Tubulin beta chain (tbb-6), Caenorhabditis elegans [G5EF01]

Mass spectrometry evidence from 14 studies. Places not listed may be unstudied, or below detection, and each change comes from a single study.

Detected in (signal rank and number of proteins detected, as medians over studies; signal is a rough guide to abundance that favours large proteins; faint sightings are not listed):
  whole worm; #830 of 1400 (1 study)
  whole animal; #1600 of 4300 (3 studies, 1100 to 3200)
  dauer larva; #1600 of 3100 (1 study)
  whole body; #2100 of 4900 (4 studies, 1200 to 3500)

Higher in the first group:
  UV-B (60 mJ/cm2, 6 h) vs mock treatment [whole L1 larvae of Caenorhabditis elegans (wild type N2)]: 29x (n=5)
  UV-B (60 mJ/cm2, 6 h) vs mock treatment [whole L1 larvae of Caenorhabditis elegans lin-52(n771) mutants]: 3.9x (n=5)
  day 6 vs day 0, wild type [insoluble protein aggregates from Caenorhabditis elegans]: quantified only in wt D6 (n=3)
  ufd-3 mutant vs wild type [whole Caenorhabditis elegans worms]: 12x (n=3)
  day 5 vs day 1 of adulthood, wild type [whole adult C. elegans worms]: 4x (n=4)
  day 15 vs day 1 of adulthood, wild type [whole adult C. elegans worms]: 4x (n=4)
  tif-1A RNAi vs control RNAi at adult day 12 [whole adult Caenorhabditis elegans worms fed E. coli HT115]: 1.5x (n=5)

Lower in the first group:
  adult day 10 vs adult day 5 [single whole adult Caenorhabditis elegans worms]: 1.8x (n=10)
  L3 larvae (exiting dauer) vs dauer larvae [whole daf-2(e1370) mutant Caenorhabditis elegans larvae]: quantified only in dauer (n=3)
  added Sip1 vs no added chaperone [soluble fraction of lysate from non-synchronized hsp-17 deletion Caenorhabditis elegans heated at 37 °C]: 3x (n=4)
  ncl-1 RNAi vs control RNAi at adult day 2 [whole adult Caenorhabditis elegans worms fed E. coli HT115]: 1.5x (n=5)
  ncl-1 RNAi vs control RNAi at adult day 6 [whole adult Caenorhabditis elegans worms fed E. coli HT115]: 1.8x (n=5)